Rhizobium favelukesii LPU83_3913 Short-chain dehydrogenase/reductase SDR [W6RFC1]

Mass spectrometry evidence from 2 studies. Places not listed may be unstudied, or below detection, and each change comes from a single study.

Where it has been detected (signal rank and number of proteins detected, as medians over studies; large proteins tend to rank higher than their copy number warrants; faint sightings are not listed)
  cultured cells; #1700 of 3300 (1 study)

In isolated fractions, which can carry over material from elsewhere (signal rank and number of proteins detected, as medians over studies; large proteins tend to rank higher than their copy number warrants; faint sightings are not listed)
  cultured cells, membranes; #200 of 2800 (1 study)
  cultured cells, cytosol; #360 of 1800 (1 study)